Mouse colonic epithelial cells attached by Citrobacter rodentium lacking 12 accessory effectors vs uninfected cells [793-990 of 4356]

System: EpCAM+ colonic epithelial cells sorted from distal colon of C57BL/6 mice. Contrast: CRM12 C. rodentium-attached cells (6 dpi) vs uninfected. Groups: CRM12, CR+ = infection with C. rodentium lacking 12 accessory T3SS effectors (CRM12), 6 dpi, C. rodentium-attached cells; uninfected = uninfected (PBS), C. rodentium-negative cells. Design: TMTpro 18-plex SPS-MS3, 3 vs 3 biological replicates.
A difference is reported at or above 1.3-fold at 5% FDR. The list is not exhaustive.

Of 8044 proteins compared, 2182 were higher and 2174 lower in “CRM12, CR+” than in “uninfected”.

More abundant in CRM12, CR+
- Endolytic peptidoglycan transglycosylase RlpA (rlpA)  5.5-fold, 3/3 agree
- Protein-export protein SecB (secB)  5.5-fold, 3/3 agree
- Ribose-phosphate pyrophosphokinase (prs)  5.5-fold, 3/3 agree
- Thioredoxin peroxidase (bcp)  5.5-fold, 3/3 agree
- 50S ribosomal protein L21 (rplU)  5.5-fold, 3/3 agree
- Copper homeostasis protein (Lipoprotein nlpE) (cutF)  5.5-fold, 3/3 agree
- Probable transcriptional regulatory protein ROD_19051 (ROD_19051)  5.5-fold, 3/3 agree
- Nucleoid-associated protein ROD_05291 (ROD_05291)  5.5-fold, 3/3 agree
- Enolase (eno)  5.5-fold, 3/3 agree
- 50S ribosomal protein L29 (rpmC)  5.5-fold, 3/3 agree
- Type 3 secretion system secretin (escC)  5.5-fold, 3/3 agree
- Biotin carboxylase (accC)  5.5-fold, 3/3 agree
- Arsenate reductase (ROD_24361)  5.5-fold, 3/3 agree
- UvrABC system protein A (uvrA)  5.5-fold, 3/3 agree
- 50S ribosomal protein L31 (rpmE)  5.5-fold, 3/3 agree
- ISCro1 transposase C (ROD_01921)  5.4-fold, 3/3 agree
- Mannitol-1-phosphate 5-dehydrogenase (mtlD)  5.4-fold, 3/3 agree
- Amidophosphoribosyltransferase (purF)  5.4-fold, 3/3 agree
- Aspartate--tRNA ligase (aspS)  5.4-fold, 3/3 agree
- Probable cytosol aminopeptidase (pepA)  5.4-fold, 3/3 agree
- Leucine-specific ABC transporter,substrate-binding protein (livK)  5.4-fold, 3/3 agree
- Penicillin-binding protein activator LpoB (lpoB)  5.4-fold, 3/3 agree
- Bifunctional protein GlmU (glmU)  5.4-fold, 3/3 agree
- Phage shock protein A (pspA)  5.4-fold, 3/3 agree
- T3SS translocator protein EspD (espD)  5.4-fold, 3/3 agree
- Phosphate acetyltransferase (pta)  5.4-fold, 3/3 agree
- Transcription antitermination protein NusB (nusB)  5.4-fold, 3/3 agree
- Mannose-6-phosphate isomerase (manA)  5.4-fold, 3/3 agree
- Mannose-specific PTS system EIID component (manZ)  5.4-fold, 3/3 agree
- Threonine synthase (thrC)  5.4-fold, 3/3 agree
- Putative membrane protein (ROD_45901)  5.4-fold, 3/3 agree
- FYN-binding protein 2 (Fyb2) from Mus musculus  5.4-fold, 2/2 agree
- Glutamate--tRNA ligase (gltX)  5.4-fold, 3/3 agree
- Probable Fe(2+)-trafficking protein (ROD_50251)  5.4-fold, 3/3 agree
- Cytosine deaminase (codA)  5.3-fold, 3/3 agree
- Putative phospholipid-binding protein (ROD_46831)  5.3-fold, 3/3 agree
- histidine kinase (cpxA)  5.3-fold, 3/3 agree
- Acetyl-coenzyme A carboxylase carboxyl transferase subunit alpha (accA)  5.3-fold, 3/3 agree
- 2,3-dihydro-2,3-dihydroxybenzoate dehydrogenase (entA)  5.3-fold, 3/3 agree
- Thiol peroxidase (tpx)  5.3-fold, 3/3 agree
- Putative NADPH-dependent FMN reductase (ROD_40201)  5.3-fold, 3/3 agree
- Adenylosuccinate lyase (purB)  5.3-fold, 3/3 agree
- Peptidyl-prolyl cis-trans isomerase (fklB)  5.3-fold, 3/3 agree
- Quinone oxidoreductase (qor)  5.3-fold, 3/3 agree
- UPF0325 protein ROD_01681 (ROD_01681)  5.3-fold, 3/3 agree
- Tellurite resistance protein (tehB)  5.3-fold, 3/3 agree
- Outer membrane protein F (ompF)  5.3-fold, 3/3 agree
- LifA-like protein (lifA3)  5.3-fold, 3/3 agree
- N-acetylneuraminate lyase (nanA)  5.3-fold, 3/3 agree
- S-adenosylmethionine:tRNA ribosyltransferase-isomerase (queA)  5.3-fold, 2/2 agree
- ATP synthase subunit a (atpB)  5.3-fold, 3/3 agree
- ATP-dependent zinc metalloprotease FtsH (ftsH)  5.2-fold, 3/3 agree
- Tryptophan--tRNA ligase (trpS)  5.2-fold, 3/3 agree
- UDP-N-acetylglucosamine--N-acetylmuramyl-(pentapeptide) pyrophosphoryl-undecaprenol N-acetylglucosamine transferase (murG)  5.2-fold, 3/3 agree
- Selenoprotein YdfZ (ROD_14861)  5.2-fold, 3/3 agree
- UPF0234 protein ROD_04751 (ROD_04751)  5.2-fold, 3/3 agree
- Glycerol dehydrogenase (gldA)  5.2-fold, 3/3 agree
- Tryptophan synthase alpha chain (trpA)  5.2-fold, 3/3 agree
- Riboflavin synthase (ribE)  5.2-fold, 3/3 agree
- Putative exported protein (ROD_14601)  5.2-fold, 3/3 agree
- Elongation factor Ts (tsf)  5.2-fold, 3/3 agree
- T3SS chaperone CesT (cesT)  5.2-fold, 3/3 agree
- 3-isopropylmalate dehydratase small subunit (leuD)  5.2-fold, 3/3 agree
- Uncharacterized protein (ROD_40931)  5.2-fold, 3/3 agree
- cAMP-activated global transcriptional regulator CRP (crp)  5.2-fold, 3/3 agree
- Alkanesulfonate monooxygenase (ssuD1)  5.1-fold, 3/3 agree
- Methionine--tRNA ligase (metG)  5.1-fold, 3/3 agree
- oligopeptidase A (prlC)  5.1-fold, 3/3 agree
- Galactokinase (galK)  5.1-fold, 3/3 agree
- Fe/S biogenesis protein NfuA (gntY)  5.1-fold, 3/3 agree
- ATP-dependent Clp protease ATP-binding subunit ClpX (clpX)  5.1-fold, 3/3 agree
- Peptidase T (pepT)  5.1-fold, 3/3 agree
- Anaerobic ribonucleoside-triphosphate reductase (nrdD)  5.1-fold, 3/3 agree
- Acetolactate synthase (ilvB)  5.1-fold, 3/3 agree
- ISCro4 transposase (ROD_00481)  5.1-fold, 3/3 agree
- Penicillin-binding protein activator LpoA (lpoA)  5.1-fold, 3/3 agree
- Putative prophage exported protein (ROD_36461)  5.1-fold, 3/3 agree
- UPF0438 protein YifE (ROD_39821)  5.1-fold, 3/3 agree
- T3SS component (ROD_29971)  5.1-fold, 3/3 agree
- Colicin import protein (tolA)  5.1-fold, 3/3 agree
- Mannose-specific PTS system EIIC component (manY)  5.1-fold, 3/3 agree
- Ribosome-recycling factor (frr)  5.1-fold, 3/3 agree
- Ribonucleoside-diphosphate reductase subunit beta (nrdF)  5.1-fold, 3/3 agree
- Fructose-1,6-bisphosphatase class 1 (fbp)  5.1-fold, 3/3 agree
- Adhesion G-protein coupled receptor F1 (Adgrf1) from Mus musculus  5.1-fold, 3/3 agree
- Exoribonuclease 2 (rnb)  5.1-fold, 3/3 agree
- Possible exported protein (ROD_15771)  5-fold, 3/3 agree
- Thioredoxin-like protein (ROD_05471)  5-fold, 3/3 agree
- Ileal sodium/bile acid cotransporter (Slc10a2) from Mus musculus  5-fold, 3/3 agree
- LPS-assembly protein LptD (imp)  5-fold, 3/3 agree
- Uracil phosphoribosyltransferase (upp)  5-fold, 3/3 agree
- Putative membrane protein (ROD_31401)  5-fold, 3/3 agree
- DgaE family pyridoxal phosphate-dependent ammonia lyase (ROD_33051)  5-fold, 3/3 agree
- 50S ribosomal protein L20 (rplT)  5-fold, 3/3 agree
- 30S ribosomal protein S4 (rpsD)  5-fold, 3/3 agree
- T3SS chaperone CesD2 (cesD2)  5-fold, 3/3 agree
- Sulfate-binding protein (Sulfate starvation-induced protein 2) (sbp)  5-fold, 3/3 agree
- 1,4-alpha-glucan branching enzyme GlgB (glgB)  5-fold, 3/3 agree
- Phosphoribosylformylglycinamidine synthase (purL)  5-fold, 3/3 agree

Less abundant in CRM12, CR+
- Actin nucleation-promoting factor WASL (Wasl)  2.2-fold, 3/3 agree
- Isoamyl acetate-hydrolyzing esterase 1 homolog (Iah1)  2.2-fold, 3/3 agree
- Mitogen-activated protein kinase kinase kinase 2 (Map3k2)  2.2-fold, 3/3 agree
- 6-phosphogluconate dehydrogenase, decarboxylating (Pgd)  2.2-fold, 3/3 agree
- Tripartite motif-containing protein 16 (Trim16)  2.2-fold, 3/3 agree
- Uroporphyrinogen decarboxylase (Urod)  2.2-fold, 3/3 agree
- Thiol S-methyltransferase TMT1B (Tmt1b)  2.2-fold, 3/3 agree
- NEDD8-activating enzyme E1 regulatory subunit (Nae1)  2.2-fold, 3/3 agree
- Platelet-derived growth factor receptor beta (Pdgfrb)  2.2-fold, 3/3 agree
- Protein transport protein Sec23A (Sec23a)  2.2-fold, 3/3 agree
- WD repeat-containing protein 91 (Wdr91)  2.2-fold, 3/3 agree
- Gigaxonin (Gan)  2.2-fold, 3/3 agree
- Eukaryotic elongation factor 2 kinase (Eef2k)  2.2-fold, 3/3 agree
- Scinderin (Scin)  2.2-fold, 3/3 agree
- Terminal nucleotidyltransferase 5A (Tent5a)  2.2-fold, 3/3 agree
- F-box/LRR-repeat protein 3 (Fbxl3)  2.2-fold, 3/3 agree
- Malignant T-cell-amplified sequence 1 (Mcts1)  2.2-fold, 3/3 agree
- Probable L-ascorbate-6-phosphate lactonase (L ascorbate utilization protein G) (ulaG) from Citrobacter rodentium  2.2-fold, 3/3 agree
- NudC domain-containing protein 2 (Nudcd2)  2.2-fold, 3/3 agree
- Microtubule-associated protein RP/EB family member 2 (Mapre2)  2.2-fold, 3/3 agree
- Protein phosphatase 1 regulatory subunit 7 (Ppp1r7)  2.2-fold, 3/3 agree
- Filamin-binding LIM protein 1 (Fblim1)  2.2-fold, 3/3 agree
- Serine/threonine-protein phosphatase 6 regulatory ankyrin repeat subunit B (Ankrd44)  2.2-fold, 3/3 agree
- Phosphomannomutase 2 (Pmm2)  2.2-fold, 3/3 agree
- Aldehyde dehydrogenase 1A1 (Aldh1a1)  2.2-fold, 3/3 agree
- H-2 class II histocompatibility antigen, A beta chain (H2-Ab1)  2.2-fold, 3/3 agree
- Protein kinase C and casein kinase substrate in neurons protein 2 (Pacsin2)  2.2-fold, 3/3 agree
- ADP-ribosylhydrolase ARH1 (Adprh)  2.2-fold, 3/3 agree
- Proline-rich protein 15-like protein (Prr15l)  2.2-fold, 3/3 agree
- Pterin-4-alpha-carbinolamine dehydratase (Pcbd1)  2.2-fold, 3/3 agree
- Dual specificity protein phosphatase 23 (Dusp23)  2.2-fold, 3/3 agree
- Sideroflexin-5 (Sfxn5)  2.2-fold, 3/3 agree
- Transcription termination factor 2, mitochondrial (Mterf2)  2.2-fold, 3/3 agree
- N-acetylglucosamine-6-phosphate deacetylase (Amdhd2)  2.2-fold, 3/3 agree
- Diacylglycerol kinase eta (Dgkh)  2.2-fold, 3/3 agree
- Nuclear prelamin A recognition factor (Narf)  2.2-fold, 3/3 agree
- N-fatty-acyl-amino acid synthase/hydrolase PM20D1 (Pm20d1)  2.2-fold, 3/3 agree
- Epidermal growth factor receptor kinase substrate 8-like protein 3 (Eps8l3)  2.2-fold, 3/3 agree
- Tripartite motif-containing protein 2 (Trim2)  2.2-fold, 3/3 agree
- Epiplakin (Eppk1)  2.2-fold, 3/3 agree
- Glutathione S-transferase Mu 7 (Gstm7)  2.2-fold, 3/3 agree
- Hexokinase-2 (Hk2)  2.2-fold, 3/3 agree
- Myogenic factor 6 (Myf6)  2.2-fold, 3/3 agree
- Rap1 GTPase-activating protein 2 (Rap1gap2)  2.2-fold, 3/3 agree
- 6-phosphofructo-2-kinase/fructose-2,6-bisphosphatase 4 (Pfkfb4)  2.2-fold, 3/3 agree
- Protein PALS2 (Pals2)  2.2-fold, 3/3 agree
- Protein mono-ADP-ribosyltransferase PARP3 (Parp3)  2.2-fold, 3/3 agree
- S-formylglutathione hydrolase (Esd)  2.2-fold, 3/3 agree
- ATP-binding cassette sub-family C member 6 (Abcc6)  2.2-fold, 3/3 agree
- Cytochrome P450 2C40 (Cyp2c40)  2.2-fold, 3/3 agree
- Myotubularin-related protein 11 (Mtmr11)  2.2-fold, 3/3 agree
- Protein RUFY3 (Rufy3)  2.2-fold, 3/3 agree
- Gap junction beta-3 protein (Gjb3)  2.2-fold, 3/3 agree
- RNA polymerase II subunit A C-terminal domain phosphatase SSU72 (Ssu72)  2.2-fold, 3/3 agree
- Type II inositol 3,4-bisphosphate 4-phosphatase (Inpp4b)  2.2-fold, 3/3 agree
- RNA-binding protein Musashi homolog 2 (Msi2)  2.2-fold, 3/3 agree
- Astrocytic phosphoprotein PEA-15 (Pea15)  2.2-fold, 3/3 agree
- Protein FAM83G (Fam83g)  2.2-fold, 3/3 agree
- Riboflavin kinase (Rfk)  2.2-fold, 3/3 agree
- FERM domain-containing protein 8 (Frmd8)  2.2-fold, 3/3 agree
- Adenosine deaminase (Ada)  2.2-fold, 3/3 agree
- Mitochondrial glutathione transporter SLC25A40 (Slc25a40)  2.2-fold, 3/3 agree
- N-acetylneuraminate-9-phosphate synthase (Nans)  2.2-fold, 3/3 agree
- Uncharacterized aarF domain-containing protein kinase 5 (Adck5)  2.2-fold, 3/3 agree
- Trafficking kinesin-binding protein 1 (Trak1)  2.2-fold, 3/3 agree
- COMM domain-containing protein 10 (Commd10)  2.2-fold, 3/3 agree
- Actin-related protein 3 (Actr3)  2.2-fold, 3/3 agree
- Sorting nexin-3 (Snx3)  2.2-fold, 3/3 agree
- L-xylulose reductase (Dcxr)  2.2-fold, 3/3 agree
- Prostaglandin reductase 1 (Ptgr1)  2.2-fold, 3/3 agree
- Tyrosine-protein kinase SYK (Syk)  2.2-fold, 3/3 agree
- Protein-tyrosine kinase 2-beta (Ptk2b)  2.2-fold, 3/3 agree
- EF-hand domain-containing protein D2 (Efhd2)  2.2-fold, 3/3 agree
- Actin-related protein 2/3 complex subunit 3 (Arpc3)  2.2-fold, 3/3 agree
- Acyl-coenzyme A thioesterase 6 (Acot6)  2.2-fold, 3/3 agree
- Tripeptidyl-peptidase 1 (Tpp1)  2.1-fold, 3/3 agree
- Protein shisa-2 homolog (Shisa2)  2.1-fold, 3/3 agree
- Hypoxanthine-guanine phosphoribosyltransferase (Hprt1)  2.1-fold, 3/3 agree
- Programmed cell death protein 5 (Pdcd5)  2.1-fold, 3/3 agree
- Transcription elongation factor A protein 1 (Tcea1)  2.1-fold, 3/3 agree
- TBC1 domain family member 17 (Tbc1d17)  2.1-fold, 3/3 agree
- Inositol hexakisphosphate and diphosphoinositol-pentakisphosphate kinase 1 (Ppip5k1)  2.1-fold, 3/3 agree
- Malate dehydrogenase, cytoplasmic (Mdh1)  2.1-fold, 3/3 agree
- Thiopurine S-methyltransferase (Tpmt)  2.1-fold, 3/3 agree
- Cytoplasmic FMR1-interacting protein 1 (Cyfip1)  2.1-fold, 3/3 agree
- Nucleoside diphosphate kinase 3 (Nme3)  2.1-fold, 3/3 agree
- Delta-aminolevulinic acid dehydratase (Alad)  2.1-fold, 3/3 agree
- Tetratricopeptide repeat protein 39B (Ttc39b)  2.1-fold, 3/3 agree
- CDK5 and ABL1 enzyme substrate 1 (Cables1)  2.1-fold, 3/3 agree
- EEF1A lysine methyltransferase 2 (Eef1akmt2)  2.1-fold, 3/3 agree
- COMM domain-containing protein 8 (Commd8)  2.1-fold, 3/3 agree
- ELAV-like protein 1 (Elavl1)  2.1-fold, 3/3 agree
- DCC-interacting protein 13-beta (Appl2)  2.1-fold, 3/3 agree
- Cytosolic 10-formyltetrahydrofolate dehydrogenase (Aldh1l1)  2.1-fold, 3/3 agree
- Pleckstrin homology domain-containing family G member 6 (Plekhg6)  2.1-fold, 3/3 agree
- BTB/POZ domain-containing protein KCTD21 (Kctd21)  2.1-fold, 3/3 agree
- Ceramide transfer protein (Cert1)  2.1-fold, 3/3 agree
- DNA polymerase beta (Polb)  2.1-fold, 3/3 agree
- Programmed cell death protein 6 (Pdcd6)  2.1-fold, 3/3 agree